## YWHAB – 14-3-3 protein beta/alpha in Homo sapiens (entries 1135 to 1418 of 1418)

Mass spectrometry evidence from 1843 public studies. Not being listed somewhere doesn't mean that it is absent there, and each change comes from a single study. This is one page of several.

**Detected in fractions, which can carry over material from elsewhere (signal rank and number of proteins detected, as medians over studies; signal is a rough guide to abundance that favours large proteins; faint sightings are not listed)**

• SH-SY5Y cells, plasma membrane: rank 380 of 4600 (1 study)
• liver, RIPA-soluble fraction: rank 270 of 2200 (1 study)
• stomach, ultrafiltrate fraction (<10 kDa): rank 120 of 410 (1 study)
• MIA PaCa-2 cells, culture medium: rank 290 of 2600 (2 studies, 130 to 450)
• aorta, anion exchange late peak: rank 200 of 1200 (1 study)
• glioma cells, extracellular vesicles: rank 190 of 980 (1 study)
• OMM2.5 cells, extracellular vesicles: rank 240 of 1600 (1 study)
• HEK293F cells, cytosol: rank 330 of 2900 (1 study)
• HEK293T cells, mitochondria: rank 320 of 2800 (1 study)
• salivary pellicle, 3-min pellicle: rank 130 of 440 (1 study)
• H1650 cells, culture medium: rank 170 of 730 (1 study)
• MCF7 cells, nucleus: rank 200 of 980 (1 study)
• brain, extracellular matrix: rank 220 of 1200 (1 study)
• placental mesenchymal stromal cells, extracellular vesicles: rank 190 of 880 (1 study)
• amniotic mesenchymal stem cells, culture medium: rank 200 of 970 (1 study)
• U2OS cells, mitochondrial membranes: rank 380 of 3600 (1 study)
• HBEC3-KT cells, culture medium: rank 140 of 460 (1 study)
• HEK293 cells, nucleus: rank 220 of 1200 (1 study)
• Kelly cells, culture medium: rank 170 of 690 (1 study)
• Jurkat cells, nucleus: rank 290 of 1900 (1 study)
• bone marrow mesenchymal stem cells, culture medium: rank 180 of 760 (2 studies, 160 to 210)
• HepaRG cells, culture medium: rank 170 of 640 (1 study)
• HEK293T cells, culture medium: rank 260 of 1600 (1 study)
• HIPEC cells, extracellular vesicles (Homo sapiens with Human betaherpesvirus 5): rank 320 of 2300 (1 study)
• skin fibroblasts, extracellular vesicles: rank 150 of 520 (1 study)
• frontal cortex, aggregate-depleted supernatant: rank 260 of 1500 (1 study)
• pancreatic cancer cell lines, cell surface: rank 400 of 3600 (1 study)
• saliva, extracellular vesicles: rank 230 of 1100 (1 study)
• H1299 cells, nuclear inclusions: rank 390 of 3300 (1 study)
• HEK293 cells, culture medium: rank 240 of 1300 (1 study)
• hTERT-RPE1 cells, culture medium: rank 160 of 540 (1 study)
• urine, extracellular vesicles: rank 270 of 1500 (9 studies, middle half 140 to 370)
• adipose-derived stem cells, culture medium: rank 180 of 700 (1 study)
• MIA PaCa-2 cells, membranes: rank 330 of 2300 (1 study)
• keratinocytes, integrin adhesion complexes: rank 270 of 1500 (1 study)
• leukocyte- and platelet-rich fibrin, culture medium: rank 210 of 900 (1 study)
• carotid atherosclerotic plaque, extracellular vesicles: rank 220 of 980 (2 studies, 220 to 230)
• cingulate gyrus, sarkosyl-insoluble fraction: rank 240 of 1100 (1 study)
• U2OS cells, microtubule-enriched residue: rank 380 of 2800 (1 study)
• cardiac progenitor cells, extracellular vesicles: rank 220 of 960 (2 studies, 210 to 240)
• HCT116 cells, cytoplasm: rank 390 of 3000 (2 studies, 200 to 590)
• PANC-1 cells, extracellular vesicles: rank 370 of 2500 (1 study)
• brain microvascular endothelial cells, extracellular vesicles (Homo sapiens with Escherichia coli): rank 250 of 1200 (1 study)
• brain microvascular endothelial cells, extracellular vesicles: rank 290 of 1500 (3 studies, 250 to 380)
• N/TERT keratinocytes, culture medium: rank 200 of 740 (1 study)
• A3.01 cells, extracellular vesicles: rank 200 of 770 (1 study)
• C-33 A cells, cytoplasm: rank 360 of 2300 (1 study)
• hemodialysis filter membrane eluate, eluate: rank 240 of 1000 (1 study)
• NCI-H358 cells in decellularized lung scaffold, extracellular matrix extract (Homo sapiens with Rattus norvegicus): rank 410 of 3000 (1 study)
• blood plasma, extracellular vesicles: rank 230 of 950 (7 studies, 70 to 600)
• liver, RIPA-insoluble fraction: rank 300 of 1600 (1 study)
• hippocampus, RIPA buffer extract: rank 500 of 4200 (1 study)
• pancreatic cancer cell lines, culture medium: rank 420 of 2900 (2 studies, 180 to 660)
• bronchoalveolar lavage fluid, depleted of abundant proteins: rank 270 of 1200 (2 studies, 160 to 380)
• KU812 cells, RNA-binding proteome: rank 290 of 1400 (1 study)
• brain, sarkosyl-insoluble fraction: rank 390 of 2500 (1 study)
• brain microvessels, microvessels: rank 320 of 1600 (1 study)
• KE-37 cells, centrosomes: rank 430 of 3000 (1 study)
• MHCC97L cells, extracellular vesicles: rank 300 of 1500 (1 study)
• skin, cellular extract: rank 300 of 1500 (1 study)
• H3255 cells, culture medium: rank 230 of 840 (1 study)
• colorectal cancer organoids, culture medium: rank 490 of 3700 (1 study)
• RL95-2 cells, extracellular vesicles: rank 310 of 1400 (1 study)
• fetal cortex cerebroids, insoluble extracellular matrix fraction: rank 400 of 2500 (1 study)
• LNCaP cells, extracellular vesicles: rank 500 of 3800 (1 study)
• BLaER1 cells, chromatin: rank 560 of 4800 (1 study)
• aorta, whole extract: rank 290 of 1200 (1 study)
• MCF7 cells, cytosol: rank 230 of 810 (1 study)
• NB-19 cells, culture medium: rank 220 of 750 (1 study)
• C91/PL cells, virions (Homo sapiens with Human T-lymphotropic virus 1): rank 380 of 2100 (1 study)
• Ewing sarcoma xenograft tumors, plasma membrane (Homo sapiens with Mus musculus): rank 360 of 1800 (1 study)
• A431 cells, culture medium: rank 280 of 1100 (1 study)
• HD-MB03 cells, nucleus: rank 390 of 2200 (1 study)
• HEK293 cells, exported nanoparticle-condensate complexes: rank 420 of 2500 (1 study)
• blood plasma, depleted of abundant proteins: rank 430 of 2600 (4 studies, 260 to 590)
• kidney organoids, cellular fraction: rank 550 of 4100 (1 study)
• BxPC-3 cells, extracellular vesicles (Homo sapiens with Rattus norvegicus): rank 260 of 960 (1 study)
• Caco-2 cells, membranes: rank 440 of 2600 (1 study)
• lung cancer cell lines, culture medium: rank 560 of 4100 (1 study)
• cerebral organoids, extracellular vesicles: rank 310 of 1300 (1 study)
• HUVEC, extracellular matrix deposit: rank 360 of 1700 (1 study)
• MIHA cells, extracellular vesicles: rank 370 of 1800 (1 study)
• DiFi cells, extracellular nanoparticles: rank 330 of 1300 (1 study)
• colorectal cancer cell lines, culture medium: rank 580 of 4100 (1 study)
• MM.1S cells, cell surface: rank 500 of 2900 (1 study)
• glomerulus, cellular fraction: rank 450 of 2300 (1 study)
• AGS cells, extracellular vesicles (Homo sapiens with Helicobacter pylori): rank 380 of 1600 (1 study)
• HBEC34-KT cells, culture medium: rank 350 of 1400 (1 study)
• HEK293T cells, FUS droplets: rank 460 of 2400 (1 study)
• HL-60 cells, nucleus: rank 410 of 1900 (1 study)
• glioblastoma cells, mitochondria-associated membranes: rank 830 of 7500 (1 study)
• HEK293T cells, lysosomes: rank 500 of 2700 (1 study)
• NCI-H358 tumoroids, extracellular matrix extract: rank 510 of 2500 (1 study)
• substantia nigra pars compacta, neuromelanin granules: rank 350 of 1200 (1 study)
• induced pluripotent stem cells, mitochondria-enriched membranes: rank 590 of 3300 (1 study)
• AMO-1 cells, cell surface: rank 600 of 3400 (1 study)
• ARPE-19 cells, early endosomes: rank 530 of 2600 (1 study)
• umbilical vein endothelial cells, mitochondria: rank 570 of 2900 (1 study)
• fibroblasts, culture medium: rank 380 of 1300 (1 study)
• K562 cells, lysosomes: rank 650 of 3700 (1 study)
• Kelly cells, plasma membrane: rank 620 of 3400 (1 study)
• angular gyrus, Sarkosyl-soluble fraction: rank 680 of 4000 (1 study)
• AGS cells, extracellular vesicles: rank 410 of 1400 (1 study)
• appendix, lysosome-enriched fraction: rank 510 of 2100 (1 study)
• HEK293 cells, Sarkosyl-soluble fraction: rank 640 of 3300 (1 study)
• RKO cells, culture medium: rank 520 of 2200 (1 study)
• cancer-associated fibroblasts, culture medium: rank 730 of 4100 (1 study)
• N/TERT keratinocytes, cell surface: rank 610 of 2800 (1 study)
• HEK293F cells, microsomes: rank 680 of 3500 (1 study)
• SH-SY5Y cells, cell surface: rank 560 of 2300 (1 study)
• myoblasts, membranes: rank 640 of 3000 (1 study)
• HEK293T cells, extracellular vesicles: rank 540 of 2100 (3 studies, 390 to 580)
• MCF7 cells, membrane and organelle fraction: rank 500 of 1800 (1 study)
• SH-SY5Y cells, mitochondria: rank 640 of 3000 (1 study)
• HEK293 cells, mitochondria: rank 670 of 3100 (6 studies, 280 to 1400)
• white matter, extracellular vesicles: rank 710 of 3500 (1 study)
• naive pluripotent stem cells, chromatin: rank 920 of 5600 (1 study)
• liver, low-speed pellet: rank 750 of 3600 (1 study)
• breast adipose tissue, extracellular vesicles: rank 610 of 2300 (1 study)
• rhabdomyosarcoma cells, membranes: rank 910 of 4500 (1 study)
• iPSC-derived cardiac fibroblast matrix, decellularized extracellular matrix: rank 1100 of 5700 (1 study)
• liver, microsomes: rank 870 of 3800 (1 study)
• U2OS cells, nucleus: rank 800 of 3100 (1 study)
• HEK293F cells, nucleus: rank 1100 of 5100 (1 study)
• Huh7 cells, cytoplasm: rank 1200 of 5700 (1 study)
• iPSC-derived cortical neurons, insoluble fraction: rank 870 of 3200 (1 study)
• foreskin fibroblasts, nucleus: rank 1000 of 4500 (1 study)
• cerebral cortex, synaptoneurosomes: rank 1200 of 5400 (1 study)
• angular gyrus, sarkosyl-insoluble fraction: rank 1600 of 7500 (1 study)
• fibroblasts, organelles (Homo sapiens with Murine respirovirus): rank 1600 of 6700 (1 study)
• fibroblasts, organelles: rank 1700 of 6700 (1 study)
• K562 cells, NP-40-soluble fraction: rank 1500 of 5400 (1 study)
• metastatic melanoma tissue, extracellular vesicles: rank 1700 of 6000 (1 study)

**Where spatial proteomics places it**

• cytoplasm: MRC-5 cells, fibroblasts, liver
• cytosol: U2OS cells, HFFF2 cells, SGBS preadipocytes, THP-1 cells, HaCaT cells, iPSC-CMs, CFBE41o- cells, A549 cells

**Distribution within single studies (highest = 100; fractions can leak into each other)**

• BT-20 cells 100, HCC38 cells 81, HCC1419 cells 75, T47D cells 66, down to CAL-51 cells 38
• cortical neurons 100, induced pluripotent stem cells 50, neural progenitor cells 36
• Kupffer cells 100, liver sinusoidal endothelial cells 67, hepatic stellate cells 53, hepatocytes 21
• HT-29 cells 100, induced pluripotent stem cells 41, RKO cells 22
• REH cells cell surface 100, SEM cells cell surface 77, BV-173 cells cell surface 74, SUP-B15 cells cell surface 62, down to EBV B lymphoblastoid cells cell surface 35
• NB4 cells 100, PL-21 cells 97, Mono-Mac-6 cells 93, OCI-AML2 cells 93, down to HEL92.1.7 cells 40
• Hs 766T cells 100, AsPC-1 cells 87, MIA PaCa-2 cells 55, PL45 cells 49
• spinal cord 100, cerebellar white matter 82, subplate 75, striatum 70, down to cerebral cortex 38
• Caco-2 cells membranes 100, SK-BR-3 cells membranes 24, PNT2 cells membranes 22
• fractions of trophectoderm stem cells: extracellular vesicles 100, whole 62, nanovesicles 9
• CAL-33 cells 100, SK-N-AS cells 69, Jurkat cells 56, HEK293T cells 41
• U2OS cells 100, RPE1 cells 64, HCT116 cells 58, HEK293T cells 51
• SNU-387 cells 100, SNU-182 cells 65, PH5CH hepatocytes 63, HLF cells 60, down to HepG2 cells 44
• NCI-H2030 cells 100, BLM cells 94, MCF7 cells 94, SK-MEL-2 cells 89, down to K562 cells 48
• U266 cells extracellular vesicles 100, MM.1S cells extracellular vesicles 77, H929 cells extracellular vesicles 22
• AsPC-1 cells 100, Panc 10.05 cells 60, MIA PaCa-2 cells 57, HPAC cells 57, down to SW1990 cells 36
• SNU-387 cells 100, PH5CM-LTb1 cells 86, PH5CH-LTm cells 83, SNU-182 cells 66, down to HepG2 cells 45
• GIN31 cells 100, GIN8 cells 88, astrocytes 57, GIN28 cells 41
• KURAMOCHI cells 100, OVSAHO cells 82, SK-OV-3 cells 76, CaOV3 cells 75, down to A2780 cells 34
• fractions of neural stem cells: cytosol 100, whole 87, nucleus 39
• fractions of DiFi cells: extracellular vesicles 100, heavy extracellular vesicles 16
• fractions of HEK293T cells: whole 100, microsomes 82, SEC61b-positive ER membrane vesicles 36
• fractions of aorta: anion exchange early peak 100, anion exchange late peak 20, whole extract 12
• fractions of aorta: anion exchange late peak 100, whole extract 73, heparin cation exchange peak 24
• fractions of MDA-MB-231 cells: large extracellular vesicles 100, motile vesicles 64, blebbisomes 51, small extracellular vesicles 34

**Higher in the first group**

• PeS-9 (4 µM, 48 h) vs DMSO vehicle [human 22Rv1 prostate cancer cells]: 1.9× (n=3)
• BRAF inhibitor-resistant vs sensitive A375 cells [human A375 melanoma cells]: 2× (n=3)
• 24 h after induction vs uninduced, both DMSO vehicle [chromatin fraction of human BLaER1 cells]: 1.9× (n=3)
• end of surgery vs before surgery [serum of patients undergoing elective major surgery]: 3× (n=20)
• first postoperative day vs before surgery [serum of patients undergoing elective major surgery]: 1.7× (n=20)
• IFN-gamma vs untreated [concentrated conditioned medium of human bone marrow-derived multipotent stromal cells cultured in serum-free medium]: 1.7× (n=4)
• SARS-CoV-2 infection (24 h) vs mock [human Calu-3 cells]: 2.2× (n=3)
• hESC-macrophage engraftment vs no macrophages, day 3 [engineered cardiac microtissues from human embryonic stem cell-derived cardiomyocytes and fibroblasts]: 1.6× (n=7)
• day 43 vs day 0 of differentiation [human cerebral organoids derived from stem cells]: 1.4× (n=4)
• day 70 vs day 0 of differentiation [human cerebral organoids derived from stem cells]: 1.9× (n=4)
• day 120 vs day 0 of differentiation [human cerebral organoids derived from stem cells]: 2× (n=4)
• subarachnoid hemorrhage vs control [cerebrospinal fluid from human patients]: 1.6× (n=4)
• Alzheimer's disease vs control [human cerebrospinal fluid]: 1.7× (n=15)
• neurons vs neural progenitor cells [cortical neurons differentiated from human induced pluripotent stem cells vs neural progenitor cells differentiated from human induced pluripotent stem cells]: 2.7× (n=6)
• cortical organoids (IDMA medium) vs undifferentiated iPSCs [10-week cortical organoids differentiated from human induced pluripotent stem cells vs human induced pluripotent stem cells (UCLiOO017-A-1 line)]: 6× (n=3)
• cortical organoids (BrainPhys medium) vs undifferentiated iPSCs [10-week cortical organoids differentiated from human induced pluripotent stem cells vs human induced pluripotent stem cells (UCLiOO017-A-1 line)]: 9.5× (n=3)
• P2 + P5 peptides vs untreated [secreted proteins in serum-free culture supernatant of primary human dermal fibroblasts]: quantified only in P2+P5 peptides (n=3)
• 14 days of differentiation (PBS) vs undifferentiated [human neural stem cells differentiated in culture for 14 days vs human neural stem cells in culture]: 1.6× (n=3)
• embryoid bodies vs iPSCs [embryoid bodies differentiated from human hi12 iPSCs vs human hi12 induced pluripotent stem cells]: 1.3× (n=3)
• neoplastic parenchyma vs histologically healthy acinar parenchyma [microdissected parenchymal regions of pancreas from pancreatic ductal adenocarcinoma patients]: 1.7× (n=9)
• 5 µM FRB44 vs untreated [patient-derived GNS166 glioma stem cells cultured as adherent neural stem cell cultures]: 2.3× (n=4)
• 5 µM FRB56 vs untreated [patient-derived GNS166 glioma stem cells cultured as adherent neural stem cell cultures]: 2.3× (n=4)
• HNF4A DNA-binding domain deletion vs wild type, at day 16 [immature hepatocytes (day 16 of differentiation) derived from human embryonic stem cells]: 1.8× (n=4)
• 25 µM mitragynine (24 h) vs DMSO vehicle [human HT-29 colorectal adenocarcinoma cells]: 1.6× (n=5)
• day 7 vs day 0 of differentiation [human imBMEP-A immortalized bone marrow erythroid progenitor cells]: 1.6× (n=8)
• Ngn2-induced neurons (18 days) vs hiPSCs [human hiPSC-derived Ngn2-induced neurons vs human hiPSCs]: 1.6× (n=2)
• 9 days of differentiation vs undifferentiated iPSCs [human iPSC-derived NGN2-induced glial-free excitatory neurons (igNeurons) differentiated from iPSCs]: 2× (n=3)
• day 40 neurons vs undifferentiated iPSCs [human iPSC-derived NGN2-induced glial-free excitatory neurons (igNeurons) differentiated from iPSCs]: 3.2× (n=3)
• day 7 of neuronal induction vs undifferentiated iPSCs [human iPSC-derived cells carrying doxycycline-inducible NGN2, cultured feeder-free]: 1.7× (n=3)
• day 14 of neuronal induction vs undifferentiated iPSCs [human iPSC-derived cells carrying doxycycline-inducible NGN2, cultured feeder-free]: 1.6× (n=3)
• iPSC-derived endothelial cells (day 21) vs undifferentiated iPSCs [human iPSC-derived endothelial cells vs human induced pluripotent stem cells]: 2× (n=3)
• day 28 of neuronal differentiation vs undifferentiated iPSCs [human KOLF2.1J iPSCs differentiated into neurons in culture]: 2.2× (n=5)
• severe alcohol-related hepatitis vs healthy liver [RIPA-soluble protein fraction of human liver tissue]: 1.6× (n=11)
• pancreatic ductal adenocarcinoma vs normal [formalin-fixed paraffin-embedded pancreas tissue from people]: 1.6× (n=9)
• 48 h after enzymatic dissociation vs undissociated monolayer [human induced pluripotent stem cell-derived retinal pigment epithelium monolayers]: 1.3× (n=3)
• postoperative leakage vs no leakage, day 3 after surgery [postoperative abdominal drain fluid from patients after pancreatic surgery]: 2× (n=14)
• H2O2 (20 min) vs untreated [chromatin fraction of human U2OS cells]: 1.7× (n=4)
• H2O2 (60 min) vs untreated [chromatin fraction of human U2OS cells]: 2.3× (n=4)

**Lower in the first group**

• 22Rv1 prostate cancer cells vs benign RWPE-1 cells, both in MEM [human 22Rv1 prostate cancer cells vs human RWPE-1 benign prostate epithelial cells]: 3.1× (n=3)
• thalidomide-degrader-resistant vs parental [human A1847 ovarian cancer cells]: 1.6× (n=4)
• TGS1 knockdown vs control shRNA [human acute myeloid leukaemia cells]: 1.7× (n=3)
• Alzheimer's disease vs age-matched controls [angular gyrus of human brain, sarkosyl-insoluble fraction]: 2× (n=44)
• EBV infection (4 days) vs uninfected [primary B cells isolated from human peripheral blood and cultured]: 2.2× (n=3)
• EBV infection (7 days) vs uninfected [primary B cells isolated from human peripheral blood and cultured]: 2.3× (n=3)
• EBV infection (14 days) vs uninfected [primary B cells isolated from human peripheral blood and cultured]: 2.3× (n=3)
• EBV infection (28 days) vs uninfected [primary B cells isolated from human peripheral blood and cultured]: 2.2× (n=3)
• 4 months after COVID-19 vs acute phase [serum from human adults depleted of abundant proteins]: 1.6× (n=16)
• adipogenic differentiation (14 days) vs undifferentiated [human bone marrow-derived mesenchymal stromal cells expanded in culture]: 1.9× (n=5)
• wild-type anastellin (30 µM, 24 h) vs untreated [conditioned basal media from primary human coronary artery smooth muscle cells]: 1.7× (n=3)
• 30 days of differentiation vs undifferentiated stem cells [human neocortex-derived neuroepithelial stem cell cultures]: 1.7× (n=3)
• 60 days of differentiation vs undifferentiated stem cells [human neocortex-derived neuroepithelial stem cell cultures]: 1.6× (n=3)
• 90 days of differentiation vs undifferentiated stem cells [human neocortex-derived neuroepithelial stem cell cultures]: 1.5× (n=3)
• Alzheimer's disease (Braak 4-6) vs non-demented controls (Braak 0-3) [frontal cortex tissue homogenates from human donors]: 2.3× (n=30)
• cerebral amyloid angiopathy vs non-demented controls (Braak 0-3) [frontal cortex tissue homogenates from human donors]: 1.8× (n=5)
• AIFM1 knockout vs wild type [AIFM1 complex size-exclusion fractions (100-200 kDa) of lysates from human HEK293T cells]: quantified only in Wild type (n=4)
• Torin2 (24 h) vs DMSO [human HMC3 microglial cells]: 1.6× (n=3)
• MERS-CoV infection (24 h) vs mock [human Huh7 hepatoma cells]: 1.5× (n=3)
• JC polyomavirus infection (day 14) vs mock infection [small extracellular vesicles from the supernatant of human iPSC-derived astrocytes]: 1.5× (n=4)
• day 60 vs day 5 of maturation, cTnC D65A mutant [human iPSC-derived cardiomyocytes]: 2.2× (n=3)
• day 4 of differentiation vs day 0 iPSCs [human Ff-I01 iPSCs differentiated into hepatocyte-like cells in 2D culture]: 1.5× (n=2)
• day 7 of differentiation vs day 0 iPSCs [human Ff-I01 iPSCs differentiated into hepatocyte-like cells in 2D culture]: 3.7× (n=3)
• day 9 of differentiation vs day 0 iPSCs [human Ff-I01 iPSCs differentiated into hepatocyte-like cells in 2D culture]: 2.7× (n=3)
• day 11 of differentiation vs day 0 iPSCs [human Ff-I01 iPSCs differentiated into hepatocyte-like cells in 2D culture]: 3.3× (n=3); this study has 3 more such comparisons
• 100 nM CG-428 (2 h) vs DMSO [human KM-12 colorectal cancer cells]: 2.4× (n=3)
• 100 nM JWJ-378 (6 h) vs DMSO [human KM-12 colorectal cancer cells]: 2.5× (n=3)
• LNCaP prostate cancer cells vs benign RWPE-1 cells, both in MEM [human LNCaP prostate cancer cells vs human RWPE-1 benign prostate epithelial cells]: 2.3× (n=3)
• M1 macrophages vs monocytes [monocyte-derived myeloid cells from healthy human blood donors vs monocytes from healthy human blood donors]: 2.3× (n=3)
• M2 macrophages vs monocytes [monocyte-derived myeloid cells from healthy human blood donors vs monocytes from healthy human blood donors]: 2.1× (n=3)
• 500 nM brequinar (7 days) vs DMSO [human PaTu-8902 pancreatic cancer cells]: 1.3× (n=3)
• PC3 prostate cancer cells vs benign RWPE-1 cells, both in MEM [human PC3 prostate cancer cells vs human RWPE-1 benign prostate epithelial cells]: 1.6× (n=3)
• blood frozen at -80 °C for 21 days vs fresh, extruded vesicles [erythrocyte membrane vesicles extruded from ghosts of human donor erythrocytes]: 7.1× (n=3)
• blood frozen at -80 °C for 21 days vs fresh, ultracentrifuged vesicles [erythrocyte membrane vesicles from human donor erythrocytes, purified by ultracentrifugation on a citrate cushion]: 3.4× (n=3)
• day 18 vs day 0 of neuronal induction, 3D culture [human ReNcell neural stem cells differentiated into neurons]: 1.4× (n=2)
• retinoic acid in 10% FBS for 6 days vs undifferentiated [human SH-SY5Y neuroblastoma cells]: 1.5× (n=3)
• chronic vs acute stimulation at day 8 [in vitro stimulated primary human T cells]: 1.7× (n=3)
• Sjögren's syndrome dry eye vs healthy subjects [tear fluid collected on Schirmer strips from human adults]: 2.5× (n=6)
• PMA (24 h) vs untreated [human wild-type THP-1 cells]: 2.1× (n=4)
• TNF plus Smac mimetic plus IDN-6556 (3 h) vs untreated [culture supernatant of human U937 cells]: 1.8× (n=4)
• recipients 4 weeks after transplantation vs donors before transplantation [urine of people in living kidney transplantation]: 1.6× (n=23)
• reconditioning with whole blood vs decellularized [tissue-engineered human veins]: 1.4× (n=15)

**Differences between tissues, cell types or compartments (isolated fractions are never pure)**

• adipocyte-fraction EVs vs stromal vascular fraction EVs [Homo sapiens extracellular vesicles]: 2.4× lower (n=11)
• anion exchange late peak vs protein extract [guanidine-HCl extracts of thoracic aortic aneurysm tissue from patients]: 1.7× higher (n=3)
• anion exchange early peak vs protein extract [guanidine-HCl extracts of thoracic aortic aneurysm tissue from patients]: 7.4× higher (n=3)
• anion exchange late peak vs early peak [guanidine-HCl extracts of thoracic aortic aneurysm tissue from patients]: 4.2× lower (n=3)
• heparin cation exchange peak vs protein extract [guanidine-HCl extracts of thoracic aortic aneurysm tissue from patients]: 3× lower (n=4)
• EV-rich SEC fraction vs bulk protein SEC fraction [Homo sapiens ascites]: 12× higher (n=12)
• extracellular vesicles vs neat plasma [Homo sapiens blood plasma]: 4.4× lower (n=2, technical repeats)
• density fraction 4 (endo-lysosomal-enriched EVs) vs fraction 1 (plasma membrane-enriched EVs) [extracellular vesicles isolated by density gradient from postmortem brain tissue of individuals with Alzheimer's disease]: 1.8× higher (n=8)
• P1 subpopulation vs unfractionated bulk sEVs [Homo sapiens cardiac progenitor cells extracellular vesicles]: 2.2× higher (n=4)
• P2 subpopulation vs unfractionated bulk sEVs [Homo sapiens cardiac progenitor cells extracellular vesicles]: 2.4× lower (n=4)
• P1 vs P2 subpopulation [small extracellular vesicles from human cardiac progenitor cell cultures, SEC-separated]: 5.7× higher (n=4)
• P3 vs P2 subpopulation [small extracellular vesicles from human cardiac progenitor cell cultures, SEC-separated]: 2.1× higher (n=4)
• nucleus vs cytosol, resting cells [Homo sapiens CD4+ T cells]: 5.9× lower (n=3)
• membrane/organelle fraction vs cytosol, resting cells [Homo sapiens CD4+ T cells]: 3.1× lower (n=3)
• extracellular vesicles vs input CSF [Homo sapiens cerebrospinal fluid]: 2× higher (n=2, technical repeats)
• nucleus vs cytoplasm in mock-infected cells [Homo sapiens cultured cells]: 2× lower (n=4)
• cultured fibroblasts vs cultured keratinocytes [Homo sapiens]: 2.9× lower (n=5)
• supermeres vs extracellular vesicle pellet, 2D culture [conditioned medium of human DiFi colorectal cancer cells]: 2.5× higher (n=3)
• heavy EVs vs small EVs [conditioned medium of human DiFi colorectal cancer cells grown in a 3D hollow-fiber bioreactor]: 2.8× lower (n=4)
• non-vesicular fraction vs small EVs [conditioned medium of human DiFi colorectal cancer cells grown in a 3D hollow-fiber bioreactor]: quantified only in Small EVs (n=4)
• foreskin fibroblasts vs HS980 embryonic stem cells [Homo sapiens]: 1.3× higher (n=3)
• nuclear vs cytoplasmic fraction, mock-infected [Homo sapiens foreskin fibroblasts]: 4.7× lower (n=3)
• nuclear fraction vs cytoplasmic fraction [Homo sapiens HEK293F cells]: 3.9× lower (n=4)
• microsomes vs cell lysate [human HEK293T cells expressing cleavable epitope-tagged REEP5]: 1.5× lower (n=3)
• HT-29 cells vs iPSCs [Homo sapiens]: 2.4× higher (n=3)
• liver sinusoidal endothelial cells vs hepatocytes [Homo sapiens]: 3.1× higher (n=3)
• MCF-7 vs HEK293 cells [Homo sapiens]: 1.9× higher (n=3)
• MoVes vs small EVs [extracellular vesicles from human MDA-MB-231 breast cancer cells]: 1.9× higher (n=3)
• extracellular vesicle fraction vs soluble factor fraction [serum-free conditioned medium of human MRC5 lung fibroblasts]: 8.5× lower (n=5)
• nucleus vs whole cell input [human neural stem cells]: 2.2× lower (n=4)
• nucleus vs cytosol [human neural stem cells]: 2.6× lower (n=4)
• hSYN1::dTomato+ neurons vs SOX2::EGFP+ progenitors at day 40 [Homo sapiens]: 1.5× higher (n=3)
• hSYN1::dTomato+ neurons vs SOX2::EGFP+ progenitors at day 60 [Homo sapiens]: 1.5× higher (n=3)
• red blood cells vs dermal interstitial fluid [Homo sapiens]: 2.5× higher (n=5)
• RKO cells vs iPSCs [Homo sapiens]: 1.9× lower (n=3)
• SCC-25 cells vs HSC-6 cells [Homo sapiens]: 1.8× lower (n=3)
• small extracellular vesicles vs cell lysate [human SW480 colorectal cancer cells]: 2.1× higher (n=3)
• large extracellular vesicles vs cell lysate [human SW480 colorectal cancer cells]: 2.4× higher (n=3)
• small extracellular vesicles vs cell lysate [human SW620 colorectal cancer cells]: 2× higher (n=3)
• large extracellular vesicles vs cell lysate [human SW620 colorectal cancer cells]: 2× higher (n=3)
• extruded nanovesicles vs whole cell lysate [Homo sapiens trophectoderm stem cells]: 7.7× lower (n=5)
• extracellular vesicles vs whole cell lysate [Homo sapiens trophectoderm stem cells]: 1.7× higher (n=6)
• purified myelin vs white matter homogenate [Homo sapiens white matter]: 2.5× lower (n=2)

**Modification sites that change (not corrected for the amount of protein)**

• S116 phosphorylation (P31946): 10% serum (10 min) vs untreated [human BT-474 cells]: 9.6× lower (n=4)